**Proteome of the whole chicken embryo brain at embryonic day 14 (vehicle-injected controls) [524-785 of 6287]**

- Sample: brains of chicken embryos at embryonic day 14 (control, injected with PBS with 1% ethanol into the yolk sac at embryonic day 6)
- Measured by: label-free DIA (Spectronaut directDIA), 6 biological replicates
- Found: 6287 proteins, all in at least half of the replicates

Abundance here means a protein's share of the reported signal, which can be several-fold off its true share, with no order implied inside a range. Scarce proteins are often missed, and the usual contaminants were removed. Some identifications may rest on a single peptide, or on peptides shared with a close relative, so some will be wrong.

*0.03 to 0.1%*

| Gene | Accession | Protein |
| --- | --- | --- |
| A0A8V0XD43 | A0A8V0XD43 | NOVA alternative splicing regulator 1 |
| AARS1 | F1P5J5 | Alanine--tRNA ligase |
| ABAT | E1C8M8 | 4-aminobutyrate aminotransferase, mitochondrial |
| ACAT2 | A0A8V0XH76 | Acetyl-CoA acetyltransferase 2 |
| ACP1 | Q5ZKG5 | Low molecular weight phosphotyrosine protein phosphatase |
| ALDH2 | A0A8V1ABW8 | Aldehyde dehydrogenase 2 family (mitochondrial) |
| ALDH9A1 | A0A8V0Y9P9 | Aldehyde dehydrogenase 9 family member A1 |
| ANXA2 | P17785 | Annexin A2 |
| AP3M2 | A0A1D5NUM5 | AP-3 complex subunit mu-2 |
| ARPC1A | Q5ZJI7 | Actin-related protein 2/3 complex subunit |
| ATP2B4 | A0A1D5PJX0 | Calcium-transporting ATPase |
| ATP5J2 | A0A8V0ZI98 | ATP synthase subunit f, mitochondrial |
| ATP5PB | A0A8V1A4N7 | ATP synthase subunit b |
| ATP6V1E1 | A0A8V0Y8W7 | ATPase H+ transporting V1 subunit E1 |
| ATP6V1G1 | A0A8V1AG00 | V-type proton ATPase subunit G |
| BCAN | A0A8V1ADE9 | Brevican |
| CA2 | P07630 | Carbonic anhydrase 2 |
| CADM2 | A0A8V0XSE1 | Cell adhesion molecule 2 |
| CAND1 | F1NHL2 | Cullin associated and neddylation dissociated 1 |
| COL1A1 | A0A1D5PYU1 | Collagen type I alpha 1 chain |
| COX6A1 | A0A8V0ZC01 | Cytochrome c oxidase subunit |
| CSE1L | A0A8V0ZVA8 | Exportin-2 |
| CTSD | Q05744 | Cathepsin D |
| DBI | A0A8V0ZEH5 | Diazepam binding inhibitor, acyl-CoA binding protein |
| ELOB | A0A8V0XCN3 | Elongin B |
| GLUL | A0A1D5PBV9 | Glutamine synthetase |
| GPI | A0A1L1RQ91 | Glucose-6-phosphate isomerase |
| H2AZ2/H2AFZ | P02272 | Histone H2A.V |
| HSD17B12 | A0A8V0Z420 | Hydroxysteroid 17-beta dehydrogenase 12 |
| HSPA4L | F1NC26 | Heat shock protein family A (Hsp70) member 4 like |
| HSPH1 | A0A8V0XTL7 | Heat shock protein 105 kDa |
| IDH3A | A0A8V0ZRW5 | Isocitrate dehydrogenase |
| LASP1 | A0A8V1AAK7 | LIM and SH3 protein 1 |
| LYPLA2 | A0A8V0YRM3 | palmitoyl-protein hydrolase |
| MPST | A0A8V0YPT3 | Sulfurtransferase |
| NACA | A0A8V0ZWP4 | Nascent polypeptide-associated complex alpha subunit |
| NIPSNAP2 | A0A8V1AN48 | Nipsnap homolog 2 |
| NRCAM | A0A8V0XD17 | Neuronal cell adhesion molecule |
| NSFL1C | Q5ZK10 | NSFL1 cofactor p47 |
| OPCML | Q98892 | Opioid-binding protein/cell adhesion molecule homolog |
| PDHA2 | A0A1D5PEH3 | Pyruvate dehydrogenase E1 component subunit alpha |
| PDHB | A0A1D5P1U2 | Pyruvate dehydrogenase E1 component subunit beta |
| PHYHIPL | A0A8V0Y5Y7 | Phytanoyl-CoA 2-hydroxylase interacting protein like |
| PIP4K2B | A0A1D5PV96 | Phosphatidylinositol-5-phosphate 4-kinase type 2 beta |
| PPME1 | A0A8V0XFZ1 | Protein phosphatase methylesterase 1 |
| PRPS1L1 | A0A8V0YW10 | ribose-phosphate diphosphokinase |
| PSMA3 | Q5ZLI2 | Proteasome subunit alpha type |
| PSMC2 | Q5ZMB8 | Proteasome 26S subunit, ATPase 2 |
| PSMC3 | A0A8V0ZHA5 | Proteasome 26S subunit, ATPase 3 |
| PSMC5 | F1NU79 | Proteasome 26S subunit, ATPase 5 |
| PSMD13 | P84169 | 26S proteasome non-ATPase regulatory subunit 13 |
| PSMD2 | A0A8V0YQY8 | 26S proteasome non-ATPase regulatory subunit 2 |
| PYGB | E1BSN7 | Alpha-1,4 glucan phosphorylase |
| RAB14 | Q5ZKU5 | Ras-related protein Rab-14 |
| RALA | A0A1D5P1T0 | RAS like proto-oncogene A |
| RCN2 | A0A8V0ZZ91 | Reticulocalbin 2 |
| RPL10 | Q08200 | Large ribosomal subunit protein uL16 |
| RPL10A | F6SU35 | Ribosomal protein |
| RPL18A | F1NPD3 | 60S ribosomal protein L18a |
| RPL26L1 | A0A8V0Y4V6 | Ribosomal protein L26 like 1 |
| RPL4 | A0A8V0Z4U8 | Ribosomal protein L4 |
| RPL5 | P22451 | Large ribosomal subunit protein uL18 |
| RPL7 | Q5ZJ56 | Large ribosomal subunit protein uL30 |
| RPLP1 | P18660 | Large ribosomal subunit protein P1 |
| RPS23 | A0A8V0XPN5 | Small ribosomal subunit protein uS12 |
| SAR1B | A0A8V0YCZ5 | Secretion associated Ras related GTPase 1B |
| SDHB | Q9YHT2 | Succinate dehydrogenase [ubiquinone] iron-sulfur subunit, mitochondrial |
| SPINK7 | P01005 | Ovomucoid |
| ST13 | Q5ZLF0 | Hsc70-interacting protein |
| STAU1 | F1NHD1 | Staufen double-stranded RNA binding protein 1 |
| STX12 | A0A8V0YR83 | Syntaxin 12 |
| STX1A | A0A8V1AMH7 | Syntaxin 1A |
| TMSB15B | A0A8V0YXN6 | Thymosin beta 15B |
| UBE2D2 | A0A8V0YFD9 | Ubiquitin conjugating enzyme E2 D2 |
| UBE2V2 | Q5F3Z3 | Ubiquitin-conjugating enzyme E2 variant 2 |
| UCHL3 | A0A1L1RXA3 | Ubiquitin carboxyl-terminal hydrolase |
| VPS35 | A0A1L1RWX8 | Vacuolar protein sorting-associated protein 35 |

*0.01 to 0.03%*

| Gene name | Accession | Protein name |
| --- | --- | --- |
| A0A8V0WZG9 | A0A8V0WZG9 | exodeoxyribonuclease III |
| A0A8V0X0Z1 | A0A8V0X0Z1 | Potassium channel tetramerization domain containing 12 |
| A0A8V0YEQ6 | A0A8V0YEQ6 | Purkinje cell protein 4 |
| A0A8V0ZS95 | A0A8V0ZS95 | Peptidyl-prolyl cis-trans isomerase |
| A4GALT | A0A8V0YHD4 | cytochrome-b5 reductase |
| AACS | Q5ZLG0 | Acetoacetyl-CoA synthetase |
| ACAA2 | A0A8V0Y9E4 | Acetyl-CoA acyltransferase 2 |
| ACBD7 | A0A8V0XB22 | Acyl-CoA binding domain containing 7 |
| ACLY | A0A8V0ZQM1 | ATP-citrate synthase |
| ACTN1 | P05094 | Alpha-actinin-1 |
| AIMP1 | A0A1D5P0D3 | Aminoacyl tRNA synthetase complex interacting multifunctional protein 1 |
| AKAP12 | A0A8V0XIU6 | A-kinase anchoring protein 12 |
| ALDH5A1 | A0A1D5PFY7 | Succinate-semialdehyde dehydrogenase |
| AMPH | P50478 | Amphiphysin |
| ANP32E | Q5F4A3 | Acidic leucine-rich nuclear phosphoprotein 32 family member E |
| ANXA6 | A0A8V0YPX1 | Annexin |
| ARCN1 | Q5ZL57 | Coatomer subunit delta |
| ATP2B2 | A0A3Q2U0I3 | Calcium-transporting ATPase |
| ATP6V1H | A0A8V0XJL5 | V-type proton ATPase subunit H |
| BLMH | P87362 | Bleomycin hydrolase |
| BSG | P17790 | Basigin |
| BTBD8 | A0A8V0ZNI0 | BTB domain containing 8 |
| CADM1 | A0A1D5P6B8 | Cell adhesion molecule 1 |
| CADPS2 | A0A8V0X3E2 | Calcium dependent secretion activator 2 |
| CALB2 | P07090 | Calretinin |
| CAPRIN1 | Q5XNV3 | Cell cycle associated protein 1 |
| CAT | A0A8V0ZVL2 | Catalase |
| CBR3 | A0A8V0YHY0 | carbonyl reductase (NADPH) |
| CEND1 | A0A8V0ZU72 | Cell cycle exit and neuronal differentiation 1 |
| CHST4 | A0A8V0XUU6 | Lysine--tRNA ligase |
| CLASP2 | A0A8V0Z5A1 | Cytoplasmic linker associated protein 2 |
| CLIP2 | A0A8V1AJZ4 | CAP-Gly domain containing linker protein 2 |
| CNDP2 | A0A8V0X7J6 | CNDP dipeptidase 2 (metallopeptidase M20 family) |
| CNRIP1 | E1BU35 | CB1 cannabinoid receptor-interacting protein 1 |
| COX7A2 | A0A8V0XIK8 | Cytochrome c oxidase subunit 7A2 |
| cpsmb7 | Q7ZT63 | Proteasome subunit beta |
| CRKL | A0A8V1ACY3 | CRK like proto-oncogene, adaptor protein |
| cRPS11 | Q98TH5 | Small ribosomal subunit protein uS17 |
| CSDE1 | A0A8V0ZY56 | Cold shock domain containing E1 |
| CSNK2A1 | P21868 | Casein kinase II subunit alpha |
| CTBP1 | A0A1D5P770 | C-terminal binding protein 1 |
| CTNNA2 | A0A8V0YXH0 | Catenin alpha 2 |
| DCTN1 | A0A8V0XKK0 | Dynactin subunit 1 |
| DDOST | A0A8V0ZI24 | Dolichyl-diphosphooligosaccharide--protein glycosyltransferase 48 kDa subunit |
| DDX1 | A0A8V0XI26 | ATP-dependent RNA helicase |
| DLAT | A0A8V0ZWH3 | Acetyltransferase component of pyruvate dehydrogenase complex |
| DLD | A0A8V0Y1C8 | Dihydrolipoyl dehydrogenase |
| DYNC1I1 | A0A8V0XGP5 | Dynein cytoplasmic 1 intermediate chain 1 |
| DYNC1LI1 | Q90828 | Cytoplasmic dynein 1 light intermediate chain 1 |
| DYNLRB1 | A0A8V0ZTZ2 | Dynein light chain roadblock |
| EIF3A | A0A8V0XE72 | Eukaryotic translation initiation factor 3 subunit A |
| EIF4B | A0A8V0ZQ22 | Eukaryotic translation initiation factor 4B |
| EIF4E | A0A8V0XK63 | Eukaryotic translation initiation factor 4E |
| EIF4G3 | A0A8V0ZAW7 | Eukaryotic translation initiation factor 4 gamma 3 |
| ELAVL1 | A0A8V1AEY7 | ELAV-like protein |
| ENOPH1 | A0A8V0XML6 | Enolase-phosphatase E1 |
| EPB41L3 | A0A8V0XC14 | Erythrocyte membrane protein band 4.1 like 3 |
| ERGIC1 | A0A8V0XVX3 | Endoplasmic reticulum-Golgi intermediate compartment protein |
| ERP44 | A0A8V0XZJ3 | Endoplasmic reticulum protein 44 |
| FH | Q5ZLD1 | Fumarate hydratase, mitochondrial |
| GAL2 | P46158 | Gallinacin-2 |
| GAL7 | Q6QLR2 | Gallinacin-7 |
| GLRX3 | A0A8V0X242 | Glutaredoxin 3 |
| GPM6B | A0A8V0X5K9 | Glycoprotein M6B |
| HARS1 | A0A8V0YJZ5 | histidine--tRNA ligase |
| HDGF | A0A8V1A3S0 | Heparin binding growth factor |
| HP1BP3 | Q5ZM33 | Heterochromatin protein 1-binding protein 3 |
| HSPA12A | A0A8V0ZPS2 | Heat shock protein family A (Hsp70) member 12A |
| HSPA13 | A0A8V0XPG2 | Heat shock protein family A (Hsp70) member 13 |
| IMMT | A0A8V0Z4N2 | MICOS complex subunit MIC60 |
| ISYNA1 | A0A8V1A7J6 | inositol-3-phosphate synthase |
| KANK4 | A0A8V0ZP92 | KN motif and ankyrin repeat domains 4 |
| KCTD12 | A0A8V0X8Z8 | Uncharacterized protein |
| KIF2A | A0A1D5PBU5 | Kinesin-like protein |
| KIF5B | E1C3A1 | Kinesin-like protein |
| KLC2 | A0A8V0Z790 | Kinesin light chain |
| LETM1 | Q5ZK33 | Mitochondrial proton/calcium exchanger protein |
| LIN7C | Q5F425 | Protein lin-7 homolog C |
| LLGL1 | A0A8V0Z340 | LLGL scribble cell polarity complex component 1 |
| LMAN2 | A0A8V0Y7G8 | Lectin, mannose binding 2 |
| LOC101748017 | A0A3Q2TS04 | Synaptic vesicle glycoprotein 2A |
| LOC107049501 | A0A3Q2UPE8 | Astrocytic phosphoprotein PEA-15 |
| LOC423693 | A0A8V0ZTR5 | RNA helicase |
| LOC424014 | A0A1D5P5L5 | Methyltransferase type 11 domain-containing protein |
| LOC424167 | A0A8V0ZPT7 | Collagen alpha-1(XXVIII) chain |
| LOC776719 | A0A8V1AAC8 | H(+)-transporting two-sector ATPase |
| LRPPRC | A0A8V0Z784 | Leucine rich pentatricopeptide repeat containing |
| MACF1 | A0A8V0YWP2 | Microtubule actin crosslinking factor 1 |
| MAOB | A0A1D5PI43 | Amine oxidase |
| MAP4K4 | A0A8V0YKK3 | Mitogen-activated protein kinase kinase kinase kinase 4 |
| MAPRE3 | A0A3Q2TYN9 | Microtubule associated protein RP/EB family member 3 |
| MGST3 | A0A8V0Y7H9 | Microsomal glutathione S-transferase 3 |
| MXRA7 | A0A8V1AJW6 | Matrix-remodeling-associated protein 7 |
| MYEF2 | Q5ZHY2 | Myelin expression factor 2 |
| NAP1L4 | A0A8V0ZQR9 | Nucleosome assembly protein 1 like 4 |
| NAPA | A0A1D5NV75 | NSF attachment protein alpha |
| NARS | A0A8V0Y952 | asparagine--tRNA ligase |
| NDUFA10 | A0A8V0YLU3 | NADH dehydrogenase [ubiquinone] 1 alpha subcomplex subunit 10, mitochondrial |
| NDUFA9 | A0A8V0ZRZ8 | NADH:ubiquinone oxidoreductase subunit A9 |
| NDUFB11 | A0A8V0X535 | NADH dehydrogenase [ubiquinone] 1 beta subcomplex subunit 11, mitochondrial |
| NDUFB6 | E1BT94 | NADH dehydrogenase [ubiquinone] 1 beta subcomplex subunit 6 |
| NDUFS3 | A0A8V0ZPD6 | NADH dehydrogenase [ubiquinone] iron-sulfur protein 3, mitochondrial |
| NEO1 | Q90610 | Neogenin |
| NOVA1 | A0A8V0XSJ7 | NOVA alternative splicing regulator 1 |
| NPTN | A0A8V0ZL62 | Neuroplastin |
| NTM | Q90773 | Protein CEPU-1 |
| OGDHL | A0A8V0YAD5 | oxoglutarate dehydrogenase (succinyl-transferring) |
| OLA1 | Q5ZM25 | Obg-like ATPase 1 |
| P00789 | P00789 | Calpain-1 catalytic subunit |
| P02127 | P02127 | Hemoglobin subunit rho |
| P08288 | P08288 | Histone H1.11R |
| P26697 | P26697 | Glutathione S-transferase 3 |
| PDCD5 | A0A8V1A255 | Programmed cell death 5 |
| PHGDH | A0A8V0YKA3 | D-3-phosphoglycerate dehydrogenase |
| PLCB1 | A0A1D5NZL7 | 1-phosphatidylinositol 4,5-bisphosphate phosphodiesterase |
| PLXNA1 | A0A8V0ZNY6 | Plexin A1 |
| PLXNA2 | A0A8V1AD68 | Plexin A2 |
| PPP1CB | P62207 | Serine/threonine-protein phosphatase PP1-beta catalytic subunit |
| PPP1R7 | A0A1D5P8C5 | Protein phosphatase 1 regulatory subunit 7 |
| PPP2R2A | A0A8V0YZY5 | Serine/threonine-protein phosphatase 2A 55 kDa regulatory subunit B |
| PRKACB | A0A1D5PLV3 | cAMP-dependent protein kinase |
| PSAT1 | A0A8V0YL21 | Phosphoserine aminotransferase |
| PSMC1 | A0A8V0Z3K2 | Proteasome 26S subunit, ATPase 1 |
| PSMC6 | A0A1L1RP66 | Proteasome 26S subunit, ATPase 6 |
| PSMD1 | Q5F418 | 26S proteasome non-ATPase regulatory subunit 1 |
| PSMD14 | A0A8V0ZNG1 | Proteasome 26S subunit, non-ATPase 14 |
| PSMD3 | A0A1D5NXL7 | Proteasome 26S subunit, non-ATPase 3 |
| PSMD6 | A0A8V0Z6E1 | Proteasome 26S subunit, non-ATPase 6 |
| PSMD7 | F1NR71 | Proteasome 26S subunit, non-ATPase 7 |
| PTPA | A0A8V1A9W8 | Serine/threonine-protein phosphatase 2A activator |
| RAB18 | Q5ZLG1 | Ras-related protein Rab-18 |
| RAB8A | Q5F470 | Ras-related protein Rab-8A |
| RAD23A | A0A8V0XK64 | UV excision repair protein RAD23 |
| RANBP1 | A0A8V0ZES2 | RAN binding protein 1 |
| RNPEP | A0A8V1A0A4 | Arginyl aminopeptidase |
| RPL19 | Q5ZKK8 | Ribosomal protein L19 |
| RPL3 | A0A8V0Y9Y9 | Ribosomal protein L3 |
| RPL6 | A0A8V0ZE87 | 60S ribosomal protein L6 |
| RPL9 | A0A1D5NVI1 | Large ribosomal subunit protein uL6 |
| RUVBL1 | A0A8V1AE58 | RuvB-like helicase |
| SARS1 | A0A8V1A7D7 | serine--tRNA ligase |
| SDHA | Q9YHT1 | Succinate dehydrogenase [ubiquinone] flavoprotein subunit, mitochondrial |
| SEC22B | Q5ZJW4 | Vesicle-trafficking protein SEC22b |
| SEPTIN11 | A0A1D5PJI5 | Septin |
| SEPTIN6 | A0A1L1RNQ9 | Septin |
| SEPTIN9 | A0A8V1AKB5 | Septin 9 |
| SERPINH1 | P13731 | Serpin H1 |
| SF3B1 | E1C2C3 | Splicing factor 3b subunit 1 |
| SFXN1 | A0A8V0YEH8 | Sidoreflexin |
| SH3BGRL3 | A0A8V0YLU2 | SH3 domain binding glutamate rich protein like 3 |
| SH3GL1 | Q8AXV0 | Endophilin-A2 |
| SHROOM2 | A0A8V0X4R2 | Shroom family member 2 |
| SKP1 | Q5ZKF5 | S-phase kinase-associated protein 1 |
| SLC25A22 | A0A8V0ZKH9 | Solute carrier family 25 member 22 |
| SLC6A11 | A0A8V1A339 | Transporter |
| SNAP91 | A0A8V0XDD8 | Synaptosome associated protein 91 |
| SNRPA1 | F1NAC8 | Small nuclear ribonucleoprotein A' |
| SNRPB | Q9PV94 | Small nuclear ribonucleoprotein-associated protein B' |
| SNX3 | A0A8V0YQL8 | Sorting nexin 3 |
| SRSF4 | A0A3Q2UIV1 | Serine and arginine rich splicing factor 4 |
| STMN3 | O93388 | Stathmin-3 |
| STRAP | Q5ZL33 | Serine-threonine kinase receptor-associated protein |
| STX7 | Q5ZMP2 | Syntaxin 7 |
| SYNGR3 | Q5ZLN6 | Synaptogyrin |
| SYNJ1 | A0A8V0Y5M7 | phosphoinositide 5-phosphatase |
| TAGLN3 | E1C7W7 | Transgelin |
| TALDO1 | A0A1D5PC23 | Transaldolase |
| TBCA | F1NVH2 | Tubulin-specific chaperone A |
| TFG | A0A8V0XJ04 | Trafficking from ER to golgi regulator |
| THNSL1 | A0A8V0XEU1 | Threonine synthase like 1 |
| TIMM8A | F1NIC5 | Mitochondrial import inner membrane translocase subunit |
| TMOD2 | A0A1D5PW62 | Tropomodulin 2 |
| TPD52L2 | A0A8V0ZVB1 | Tumor protein D52 like 2 |
| TPT1 | P43347 | Translationally-controlled tumor protein homolog |
| TRAP1 | A0A8V0YXD0 | TNF receptor associated protein 1 |
| TUSC5 | A0A8V1AK82 | Trafficking regulator of GLUT4 (SLC2A4) 1 |
| TXNDC17 | A0A8V1AMY7 | Thioredoxin domain-containing protein 17 |
| UBE2L3 | A0A8V0ZX10 | Ubiquitin conjugating enzyme E2 L3 |
| UBE2M | A0A8V0XGX9 | Ubiquitin conjugating enzyme E2 M |
| VCAN | Q90953 | Versican core protein |
| VDAC1 | A0A8V0Z0Y0 | Voltage dependent anion channel 1 |
| VTG2 | A0A8V0Z932 | Vitellogenin 2 |
| XPNPEP1 | A0A8V0ZD89 | X-prolyl aminopeptidase 1 |
| ZMYND8 | A0A8V0ZPN0 | Zinc finger MYND-type containing 8 |
| ZNF326 | Q5ZJ02 | DBIRD complex subunit ZNF326 |